**GDI1 Rab GDP dissociation inhibitor, Macaca mulatta**

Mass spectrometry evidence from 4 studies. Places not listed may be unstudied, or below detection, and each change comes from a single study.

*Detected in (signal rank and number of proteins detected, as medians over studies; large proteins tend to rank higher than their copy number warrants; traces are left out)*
* hippocampus  rank 90 of 5800 (1 study)
* supramarginal gyrus  rank 110 of 6200 (1 study)
* superior temporal gyrus  rank 130 of 6000 (1 study)
* entorhinal cortex  rank 62 of 1300 (1 study)
* hypothalamus  rank 140 of 6100 (1 study)
* primary visual cortex  rank 71 of 1200 (1 study)
* frontal pole  rank 160 of 6000 (1 study)
* dorsolateral prefrontal cortex  rank 69 of 1100 (1 study)
* pituitary gland  rank 280 of 7200 (1 study)
* carotid artery  rank 360 of 4500 (1 study)
* femoral vein  rank 400 of 3300 (1 study)
* aortic arch  rank 500 of 4800 (1 study)
* thymus  rank 630 of 6800 (1 study)
* lung  rank 600 of 6200 (1 study)
* femoral artery  rank 470 of 3500 (1 study)
* cecum  rank 650 of 6500 (1 study)
* uterus  rank 570 of 4800 (1 study)
* adrenal gland  rank 720 of 7100 (1 study)
* stomach  rank 740 of 6600 (1 study)
* ileocecum  rank 720 of 5300 (1 study)
* duodenum  rank 810 of 5900 (1 study)
* fallopian tube  rank 850 of 6400 (1 study)
* pancreas  rank 820 of 5300 (1 study)
* spleen  rank 940 of 6400 (1 study)
* ovary  rank 790 of 4400 (1 study)
* thyroid gland  rank 900 of 5000 (1 study)
* seminal plasma  rank 520 of 1600 (1 study)
* kidney  rank 1000 of 5900 (1 study)
* heart  rank 820 of 3300 (1 study)
* skeletal muscle  rank 730 of 2000 (1 study)
* facial skin  rank 1000 of 3400 (1 study)
* skin of back  rank 1400 of 5300 (1 study)
* liver  rank 1800 of 4900 (1 study)

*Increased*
* gestation day 110 vs day 85, in albumin-depleted amniotic fluid from pregnant rhesus macaques: 1.4x (n=7)
* gestation day 135 vs day 85, in albumin-depleted amniotic fluid from pregnant rhesus macaques: 1.3x (n=7)